# Hgs Hepatocyte growth factor-regulated tyrosine kinase substrate, Rattus norvegicus

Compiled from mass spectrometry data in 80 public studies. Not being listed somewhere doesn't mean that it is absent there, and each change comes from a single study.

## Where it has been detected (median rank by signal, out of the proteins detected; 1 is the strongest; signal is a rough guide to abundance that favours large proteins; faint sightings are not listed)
- lateral septum | #450 of 3800 (1 study)
- cerebellum molecular layer | #590 of 5100 (1 study)
- cerebellar white matter | #610 of 4900 (1 study)
- medial prefrontal cortex | #670 of 4500 (1 study)
- frontal cortex | #840 of 5800 (2 studies, 580 to 1100)
- visual cortex | #610 of 1900 (1 study)
- cardiomyocytes | #910 of 4000 (3 studies, 800 to 1200)
- neurointermediate lobe of pituitary | #1200 of 7400 (2 studies, 1000 to 1500)
- Sertoli cells | #990 of 4400 (1 study)
- NR8383 cells | #1200 of 6000 (1 study)
- astrocytes | #940 of 3700 (1 study)
- cardiac fibroblasts | #840 of 2800 (1 study)
- spinal cord | #1200 of 5500 (4 studies, 880 to 1300)
- medial amygdala | #1100 of 4500 (1 study)
- cortical neurons | #980 of 3300 (2 studies, 890 to 1100)
- hippocampus | #1100 of 4400 (9 studies, middle half 980 to 1200)
- neocortex | #990 of 3300 (1 study)
- heart primordium | #1500 of 7200 (1 study)
- PC12 cells | #1100 of 3600 (3 studies, 890 to 2000)
- primitive heart tube | #1500 of 7100 (1 study)
- glomerulus | #1400 of 6200 (1 study)
- urine | #790 of 1900 (1 study)
- spermatocytes | #1200 of 4300 (1 study)
- spermatids | #1300 of 4200 (1 study)
- INS-1 832/13 cells | #1200 of 3200 (1 study)
- oligodendrocyte precursor cells | #1200 of 3400 (1 study)
- right atrium | #1600 of 5700 (1 study)
- brain | #1200 of 3300 (8 studies, middle half 920 to 1400)
- lung | #1500 of 5100 (3 studies, 1400 to 1700)
- kidney tubules | #1700 of 5900 (1 study)
- nucleus accumbens | #1700 of 5900 (2 studies, 700 to 2600)
- cultured neuronal cells | #1700 of 6300 (1 study)
- trigeminal ganglion | #1500 of 4800 (1 study)
- left atrium | #1700 of 5600 (1 study)
- kidney | #1700 of 5100 (5 studies, 1400 to 2100)
- atrial cardiomyocytes | #1600 of 4400 (1 study)
- R28 cells | #1600 of 4200 (1 study)
- INS-1E cells | #2000 of 6300 (2 studies, 1600 to 2300)
- thymus | #1600 of 3800 (1 study)
- bone marrow mesenchymal stromal cells | #2200 of 7300 (1 study)
- heart | #1900 of 5500 (4 studies, 1600 to 2900)
- ovary | #1300 of 2400 (1 study)
- submandibular gland | #1800 of 4700 (1 study)
- spinal dorsal horn | #1100 of 1700 (1 study)
- left ventricle | #2000 of 5400 (1 study)
- right ventricle | #2000 of 5300 (1 study)
- prostate | #1800 of 3900 (1 study)
- heart left ventricle | #1600 of 3300 (3 studies, 840 to 1900)
- cerebral cortex | #2000 of 3900 (1 study)
- liver | #2000 of 3500 (9 studies, middle half 1500 to 2000)
- RCS cells | #1900 of 3400 (1 study)
- testis | #1800 of 2900 (3 studies, 1600 to 2500)
- spleen | #1800 of 2600 (1 study)
- INS-1 cells | #2900 of 5000 (1 study)

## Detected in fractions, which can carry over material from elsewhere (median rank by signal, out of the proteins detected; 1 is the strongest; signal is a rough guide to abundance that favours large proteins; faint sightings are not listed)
- cultured neurons, membranes | #560 of 2300 (1 study)
- frontal cortex, synaptosomes | #1200 of 6700 (1 study)
- hippocampus, synaptoneurosomes | #940 of 3800 (1 study)
- INS-1E cells, cytoplasm | #1500 of 6800 (1 study)
- L6 myoblasts, membranes | #1800 of 6200 (1 study)

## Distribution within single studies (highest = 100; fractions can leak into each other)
- lung 100, kidney 81, testis 62, skeletal muscle 36
- fractions of INS-1E cells: cytoplasm 100, whole 53, membranes 22, nucleus 14

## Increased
- 7-day myotubes vs undifferentiated myoblasts — membrane-enriched fraction of rat L6 myoblast cell line differentiated into myotubes — 1.4-fold (n=3)

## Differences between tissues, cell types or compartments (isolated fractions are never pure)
- membrane fraction vs total lysate — Rattus norvegicus INS-1E cells — 2.7-fold lower (n=3)
- nucleus vs total lysate — Rattus norvegicus INS-1E cells — 4-fold lower (n=3)
- liver vs brain — Rattus norvegicus — 3.7-fold lower (n=8, technical repeats)
- leg muscle vs kidney — Rattus norvegicus — 2-fold lower (n=4)